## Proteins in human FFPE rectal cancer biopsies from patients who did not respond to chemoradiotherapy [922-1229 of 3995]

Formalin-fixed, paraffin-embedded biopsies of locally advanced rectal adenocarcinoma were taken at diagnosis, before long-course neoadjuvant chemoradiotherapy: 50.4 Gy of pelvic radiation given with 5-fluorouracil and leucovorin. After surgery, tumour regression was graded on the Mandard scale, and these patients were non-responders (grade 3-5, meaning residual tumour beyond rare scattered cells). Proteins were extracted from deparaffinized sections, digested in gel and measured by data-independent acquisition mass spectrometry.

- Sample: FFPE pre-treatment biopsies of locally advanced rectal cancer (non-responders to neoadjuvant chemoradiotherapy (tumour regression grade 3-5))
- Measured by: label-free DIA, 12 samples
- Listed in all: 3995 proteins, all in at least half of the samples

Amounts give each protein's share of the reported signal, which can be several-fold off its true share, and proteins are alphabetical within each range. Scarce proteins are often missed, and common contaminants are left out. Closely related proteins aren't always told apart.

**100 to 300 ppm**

| symbol | protein name |
| --- | --- |
| ACADS | Short-chain specific acyl-CoA dehydrogenase, mitochondrial |
| ADH5 | Alcohol dehydrogenase class-3 |
| ADK | Adenosine kinase |
| AK1 | Adenylate kinase isoenzyme 1 |
| AKR1C3 | Aldo-keto reductase family 1 member C3 |
| API5 | Apoptosis inhibitor 5 |
| APOE | Apolipoprotein E |
| ARPC1A | Actin-related protein 2/3 complex subunit 1A |
| BAX | Apoptosis regulator BAX |
| BNIP1 | Vesicle transport protein SEC20 |
| BPNT1 | 3'(2'),5'-bisphosphate nucleotidase 1 |
| BTF3 | Transcription factor BTF3 |
| CEACAM7 | Cell adhesion molecule CEACAM7 |
| CHMP4B | Charged multivesicular body protein 4b |
| CMAS | N-acylneuraminate cytidylyltransferase |
| COL1A1 | Collagen alpha-1(I) chain |
| CRYAB | Alpha-crystallin B chain |
| DCN | Decorin |
| EHD2 | EH domain-containing protein 2 |
| EIF4G1 | Eukaryotic translation initiation factor 4 gamma 1 |
| ENO2 | Gamma-enolase |
| FASN | Fatty acid synthase |
| FEN1 | Flap endonuclease 1 |
| FHL1 | Four and a half LIM domains protein 1 |
| FKBP11 | Peptidyl-prolyl cis-trans isomerase FKBP11 |
| FUBP3 | Far upstream element-binding protein 3 |
| GART | Trifunctional purine biosynthetic protein adenosine-3 |
| GNA11 | Guanine nucleotide-binding protein subunit alpha-11 |
| GSDMD | Gasdermin-D |
| HNRNPR | Heterogeneous nuclear ribonucleoprotein R |
| IGKV2-30 | Immunoglobulin kappa variable 2-30 |
| LAMTOR1 | Ragulator complex protein LAMTOR1 |
| LHPP | Phospholysine phosphohistidine inorganic pyrophosphate phosphatase |
| LRRC47 | Leucine-rich repeat-containing protein 47 |
| LSM4 | U6 snRNA-associated Sm-like protein LSm4 |
| LSM7 | U6 snRNA-associated Sm-like protein LSm7 |
| MOGS | Mannosyl-oligosaccharide glucosidase |
| MRPS2 | Small ribosomal subunit protein uS2m |
| MYO1D | Unconventional myosin-Id |
| NME3 | Nucleoside diphosphate kinase 3 |
| NUP210 | Nuclear pore membrane glycoprotein 210 |
| OCIAD2 | OCIA domain-containing protein 2 |
| OLA1 | Obg-like ATPase 1 |
| PAFAH1B1 | Platelet-activating factor acetylhydrolase IB subunit beta |
| PAFAH1B2 | Platelet-activating factor acetylhydrolase IB subunit alpha2 |
| PEPD | Xaa-Pro dipeptidase |
| PLBD1 | Phospholipase B-like 1 |
| PPP2R1A | Serine/threonine-protein phosphatase 2A 65 kDa regulatory subunit A alpha isoform |
| PRKACA/PRKACB | cAMP-dependent protein kinase catalytic subunit alpha |
| PRMT1 | Protein arginine N-methyltransferase 1 |
| PSMB5 | Proteasome subunit beta type-5 |
| PSMB7 | Proteasome subunit beta type-7 |
| RAB10 | Ras-related protein Rab-10 |
| SCFD1 | Sec1 family domain-containing protein 1 |
| SERPING1 | Plasma protease C1 inhibitor |
| SFN | 14-3-3 protein sigma |
| SFXN1 | Sideroflexin-1 |
| SNAP23 | Synaptosomal-associated protein 23 |
| SPRYD4 | SPRY domain-containing protein 4 |
| SRM | Spermidine synthase |
| SRP9 | Signal recognition particle 9 kDa protein |
| ST13 | Hsc70-interacting protein |
| SUCLG1 | Succinate--CoA ligase [ADP/GDP-forming] subunit alpha, mitochondrial |
| TFAM | Transcription factor A, mitochondrial |
| TFF3 | Trefoil factor 3 |
| TOMM20 | Mitochondrial import receptor subunit TOM20 homolog |
| YBX3/YBX1/YBX2 | Y-box-binding protein 3 |

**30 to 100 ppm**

| gene name | protein |
| --- | --- |
| ACOT13 | Acyl-coenzyme A thioesterase 13 |
| ACOT7 | Cytosolic acyl coenzyme A thioester hydrolase |
| ACOT9 | Acyl-coenzyme A thioesterase 9, mitochondrial |
| ACTN1 | Alpha-actinin-1 |
| AHSA1 | Activator of 90 kDa heat shock protein ATPase homolog 1 |
| AK4 | Adenylate kinase 4, mitochondrial |
| AKR7A2 | Aflatoxin B1 aldehyde reductase member 2 |
| ALAD | Delta-aminolevulinic acid dehydratase |
| ALDH1A1 | Aldehyde dehydrogenase 1A1 |
| ALDH1A2 | Retinal dehydrogenase 2 |
| ALDH6A1 | Methylmalonate-semialdehyde/malonate-semialdehyde dehydrogenase [acylating], mitochondrial |
| ALDH7A1 | Alpha-aminoadipic semialdehyde dehydrogenase |
| APEH | Acylamino-acid-releasing enzyme |
| ARFIP1 | Arfaptin-1 |
| ARL6IP5 | PRA1 family protein 3 |
| ASL | Argininosuccinate lyase |
| ATP6V1E1 | V-type proton ATPase subunit E 1 |
| AUH | Methylglutaconyl-CoA hydratase, mitochondrial |
| BAK1 | Bcl-2 homologous antagonist/killer |
| BDH1 | D-beta-hydroxybutyrate dehydrogenase, mitochondrial |
| BGN | Biglycan |
| BPI | Bactericidal permeability-increasing protein |
| BRI3BP | BRI3-binding protein |
| CALD1 | Caldesmon |
| CDC37 | Hsp90 co-chaperone Cdc37 |
| CDC5L | Cell division cycle 5-like protein |
| CDK1 | Cyclin-dependent kinase 1 |
| CEACAM6 | Cell adhesion molecule CEACAM6 |
| CHDH | Choline dehydrogenase, mitochondrial |
| CHMP1A | Charged multivesicular body protein 1a |
| CLIC4 | Chloride intracellular channel protein 4 |
| CLTA | Clathrin light chain A |
| CLU | Clusterin |
| CMC1 | COX assembly mitochondrial protein homolog |
| COLGALT1 | Procollagen galactosyltransferase 1 |
| COMT | Catechol O-methyltransferase |
| COPA | Coatomer subunit alpha |
| COPB2 | Coatomer subunit beta' |
| COPE | Coatomer subunit epsilon |
| COQ9 | Ubiquinone biosynthesis protein COQ9, mitochondrial |
| COX20 | Cytochrome c oxidase assembly protein COX20, mitochondrial |
| COX7C | Cytochrome c oxidase subunit 7C, mitochondrial |
| CPNE1 | Copine-1 |
| CPPED1 | Serine/threonine-protein phosphatase CPPED1 |
| CPVL | Probable serine carboxypeptidase CPVL |
| CSNK2A1 | Casein kinase II subunit alpha |
| CTNNA1 | Catenin alpha-1 |
| CTTN | Src substrate cortactin |
| DAZAP1 | DAZ-associated protein 1 |
| DDAH2 | Putative hydrolase DDAH2 |
| DERL1 | Derlin-1 |
| DHRS4 | Dehydrogenase/reductase SDR family member 4 |
| DHRS7B | Dehydrogenase/reductase SDR family member 7B |
| DNAJB1 | DnaJ homolog subfamily B member 1 |
| DNAJB11 | DnaJ homolog subfamily B member 11 |
| DRG1 | Developmentally-regulated GTP-binding protein 1 |
| EBP | 3-beta-hydroxysteroid-Delta(8),Delta(7)-isomerase |
| ECHS1 | Enoyl-CoA hydratase, mitochondrial |
| EEF1E1 | Eukaryotic translation elongation factor 1 epsilon-1 |
| EHD1 | EH domain-containing protein 1 |
| EHD4 | EH domain-containing protein 4 |
| EIF1AY/EIF1AX | Eukaryotic translation initiation factor 1A, Y-chromosomal |
| EIF3D | Eukaryotic translation initiation factor 3 subunit D |
| EIF3F | Eukaryotic translation initiation factor 3 subunit F |
| EIF3H | Eukaryotic translation initiation factor 3 subunit H |
| EIF3I | Eukaryotic translation initiation factor 3 subunit I |
| EIF3L | Eukaryotic translation initiation factor 3 subunit L |
| EIF4E | Eukaryotic translation initiation factor 4E |
| EIF6 | Eukaryotic translation initiation factor 6 |
| ERP29 | Endoplasmic reticulum resident protein 29 |
| ESRP1 | Epithelial splicing regulatory protein 1 |
| EWSR1 | RNA-binding protein EWS |
| FAM3D | Protein FAM3D |
| FARSB | Phenylalanine--tRNA ligase beta subunit |
| FDPS | Farnesyl pyrophosphate synthase |
| FIS1 | Mitochondrial fission 1 protein |
| G6PD | Glucose-6-phosphate 1-dehydrogenase |
| GARS1 | Glycine--tRNA ligase |
| GCC2 | GRIP and coiled-coil domain-containing protein 2 |
| GLB1 | Beta-galactosidase |
| GLRX | Glutaredoxin-1 |
| GRB2 | Growth factor receptor-bound protein 2 |
| H1-3 | Histone H1.3 |
| HARS1 | Histidine--tRNA ligase, cytoplasmic |
| HDLBP | Vigilin |
| HINT2 | Adenosine 5'-monophosphoramidase HINT2 |
| HLA-H/HLA-A/HLA-C/… | Putative HLA class I histocompatibility antigen, alpha chain H |
| HMGN2 | Non-histone chromosomal protein HMG-17 |
| HSD17B8 | (3R)-3-hydroxyacyl-CoA dehydrogenase |
| HTATIP2 | Protein HTATIP2 |
| IARS2 | Isoleucine--tRNA ligase, mitochondrial |
| IDH3B | Isocitrate dehydrogenase [NAD] subunit beta, mitochondrial |
| IDH3G | Isocitrate dehydrogenase [NAD] subunit gamma, mitochondrial |
| IGKV3D-20/IGKV3-20 | Immunoglobulin kappa variable 3D-20 |
| IMPA1 | Inositol monophosphatase 1 |
| ISOC1 | Isochorismatase domain-containing protein 1 |
| ITIH1 | Inter-alpha-trypsin inhibitor heavy chain H1 |
| ITIH4 | Inter-alpha-trypsin inhibitor heavy chain H4 |
| JCHAIN | Immunoglobulin J chain |
| LAD1 | Ladinin-1 |
| LAGE3 | EKC/KEOPS complex subunit LAGE3 |
| LBR | Delta(14)-sterol reductase LBR |
| LEFTY1 | Left-right determination factor 1 |
| LGALS7 | Galectin-7 |
| LRPPRC | Leucine-rich PPR motif-containing protein, mitochondrial |
| LSM1 | U6 snRNA-associated Sm-like protein LSm1 |
| LXN | Latexin |
| MAN2B1 | Lysosomal alpha-mannosidase |
| MAP2K2 | Dual specificity mitogen-activated protein kinase kinase 2 |
| MCM6 | DNA replication licensing factor MCM6 |
| MCTS1 | Malignant T-cell-amplified sequence 1 |
| ME2 | NAD-dependent malic enzyme, mitochondrial |
| MEP1A | Meprin A subunit alpha |
| MGST3 | Glutathione S-transferase 3, mitochondrial |
| MRPL12 | Large ribosomal subunit protein bL12m |
| MRPL13 | Large ribosomal subunit protein uL13m |
| MRPL15 | Large ribosomal subunit protein uL15m |
| MRPL22 | Large ribosomal subunit protein uL22m |
| MRPL37 | Large ribosomal subunit protein mL37 |
| MRPL4 | Large ribosomal subunit protein uL4m |
| MRPL46 | Large ribosomal subunit protein mL46 |
| MRPL47 | Large ribosomal subunit protein uL29m |
| MRPL9 | Large ribosomal subunit protein bL9m |
| MRPS16 | Small ribosomal subunit protein bS16m |
| MRPS23 | Small ribosomal subunit protein mS23 |
| MRPS24 | Small ribosomal subunit protein uS3m |
| MRPS27 | Small ribosomal subunit protein mS27 |
| MRPS28 | Small ribosomal subunit protein bS1m |
| MRPS6 | Small ribosomal subunit protein bS6m |
| MRTO4 | mRNA turnover protein 4 homolog |
| MYH14 | Myosin-14 |
| MYH9 | Myosin-9 |
| MYO1C | Unconventional myosin-Ic |
| NARS1 | Asparagine--tRNA ligase, cytoplasmic |
| NASP | Nuclear autoantigenic sperm protein |
| NDUFA10 | NADH dehydrogenase [ubiquinone] 1 alpha subcomplex subunit 10, mitochondrial |
| NDUFA11 | NADH dehydrogenase [ubiquinone] 1 alpha subcomplex subunit 11 |
| NDUFA12 | NADH dehydrogenase [ubiquinone] 1 alpha subcomplex subunit 12 |
| NDUFA9 | NADH dehydrogenase [ubiquinone] 1 alpha subcomplex subunit 9, mitochondrial |
| NDUFS5 | NADH dehydrogenase [ubiquinone] iron-sulfur protein 5 |
| NEDD8 | Ubiquitin-like protein NEDD8 |
| NHERF1 | Na(+)/H(+) exchange regulatory cofactor NHE-RF1 |
| NIBAN2 | Protein Niban 2 |
| NIT2 | Omega-amidase NIT2 |
| NMT1 | Glycylpeptide N-tetradecanoyltransferase 1 |
| NPTN | Neuroplastin |
| NSF | Vesicle-fusing ATPase |
| NUCB1 | Nucleobindin-1 |
| NUDT3 | Diphosphoinositol polyphosphate phosphohydrolase 1 |
| OGN | Mimecan |
| OSTF1 | Osteoclast-stimulating factor 1 |
| OXNAD1 | Oxidoreductase NAD-binding domain-containing protein 1 |
| PADI2 | Protein-arginine deiminase type-2 |
| PAICS | Bifunctional phosphoribosylaminoimidazole carboxylase/phosphoribosylaminoimidazole succinocarboxamide synthetase |
| PARVA | Alpha-parvin |
| PCCA | Propionyl-CoA carboxylase alpha chain, mitochondrial |
| PCMT1 | Protein-L-isoaspartate(D-aspartate) O-methyltransferase |
| PDAP1 | 28 kDa heat- and acid-stable phosphoprotein |
| PDXK | Pyridoxal kinase |
| PFDN1 | Prefoldin subunit 1 |
| PGM2 | Phosphopentomutase |
| PLBD2 | Putative phospholipase B-like 2 |
| PLOD3 | Multifunctional procollagen lysine hydroxylase and glycosyltransferase LH3 |
| PMPCA | Mitochondrial-processing peptidase subunit alpha |
| PMVK | Phosphomevalonate kinase |
| POSTN | Periostin |
| PPA2 | Inorganic pyrophosphatase 2, mitochondrial |
| PPL | Periplakin |
| PPP1CA | Serine/threonine-protein phosphatase PP1-alpha catalytic subunit |
| PPP1CC/PPP1CA/PPP1CB | Serine/threonine-protein phosphatase PP1-gamma catalytic subunit |
| PPT1 | Palmitoyl-protein thioesterase 1 |
| PRELP | Prolargin |
| PREP | Prolyl endopeptidase |
| PSMC1 | 26S proteasome regulatory subunit 4 |
| PSMC4 | 26S proteasome regulatory subunit 6B |
| PSMD14 | 26S proteasome non-ATPase regulatory subunit 14 |
| PSMD5 | 26S proteasome non-ATPase regulatory subunit 5 |
| PSPC1 | Paraspeckle component 1 |
| PTMA | Prothymosin alpha |
| PTPA | Serine/threonine-protein phosphatase 2A activator |
| PURA | Transcriptional activator protein Pur-alpha |
| PYCARD | Apoptosis-associated speck-like protein containing a CARD |
| QARS1 | Glutamine--tRNA ligase |
| QPRT | Nicotinate-nucleotide pyrophosphorylase [carboxylating] |
| RAB21 | Ras-related protein Rab-21 |
| RAB5B | Ras-related protein Rab-5B |
| RBBP4/RBBP7 | Histone-binding protein RBBP4 |
| RBM14 | RNA-binding protein 14 |
| RPL36AL | Ribosomal protein eL42-like |
| RPL37 | Large ribosomal subunit protein eL37 |
| RPS27 | Small ribosomal subunit protein eS27 |
| RUVBL1 | RuvB-like 1 |
| SAMM50 | Sorting and assembly machinery component 50 homolog |
| SCO1 | Protein SCO1 homolog, mitochondrial |
| SERPINF1 | Pigment epithelium-derived factor |
| SF3A1 | Splicing factor 3A subunit 1 |
| SF3B2 | Splicing factor 3B subunit 2 |
| SF3B3 | Splicing factor 3B subunit 3 |
| SFXN3 | Sideroflexin-3 |
| SLC25A10 | Mitochondrial dicarboxylate carrier |
| SLC25A13 | Electrogenic aspartate/glutamate antiporter SLC25A13, mitochondrial |
| SLC25A22 | Mitochondrial glutamate carrier 1 |
| SLC2A1 | Solute carrier family 2, facilitated glucose transporter member 1 |
| SMIM20 | Small integral membrane protein 20 |
| SNRPF | Small nuclear ribonucleoprotein F |
| SNU13 | NHP2-like protein 1 |
| SNX2 | Sorting nexin-2 |
| SORD | Sorbitol dehydrogenase |
| SPR | Sepiapterin reductase |
| SPTBN1 | Spectrin beta chain, non-erythrocytic 1 |
| SRP14 | Signal recognition particle 14 kDa protein |
| SRSF6 | Serine/arginine-rich splicing factor 6 |
| STX7 | Syntaxin-7 |
| SUCLA2 | Succinate--CoA ligase [ADP-forming] subunit beta, mitochondrial |
| SYNJ2BP | Synaptojanin-2-binding protein |
| TAP2 | Antigen peptide transporter 2 |
| TECR | Very-long-chain enoyl-CoA reductase |
| TMCO1 | Calcium load-activated calcium channel |
| TMED2 | Transmembrane emp24 domain-containing protein 2 |
| TMED4 | Transmembrane emp24 domain-containing protein 4 |
| TMED5 | Transmembrane emp24 domain-containing protein 5 |
| TMSB4X | Thymosin beta-4 |
| TMX1 | Thioredoxin-related transmembrane protein 1 |
| TOMM22 | Mitochondrial import receptor subunit TOM22 homolog |
| TOMM40 | Mitochondrial import receptor subunit TOM40 homolog |
| TPM2 | Tropomyosin beta chain |
| TPT1 | Translationally-controlled tumor protein |
| TRAPPC3 | Trafficking protein particle complex subunit 3 |
| TSPAN8 | Tetraspanin-8 |
| TXNDC17 | Thioredoxin domain-containing protein 17 |
| U2AF1 | Splicing factor U2AF 35 kDa subunit |
| UBE2K | Ubiquitin-conjugating enzyme E2 K |
| UBE2L3 | Ubiquitin-conjugating enzyme E2 L3 |
| UBE2L6 | Ubiquitin/ISG15-conjugating enzyme E2 L6 |
| UBE2V2 | Ubiquitin-conjugating enzyme E2 variant 2 |
| UCHL3 | Ubiquitin carboxyl-terminal hydrolase isozyme L3 |
| UFC1 | Ubiquitin-fold modifier-conjugating enzyme 1 |
| VAMP8 | Vesicle-associated membrane protein 8 |
| VAPB | Vesicle-associated membrane protein-associated protein B/C |
| VPS25 | Vacuolar protein-sorting-associated protein 25 |
| YKT6 | Synaptobrevin homolog YKT6 |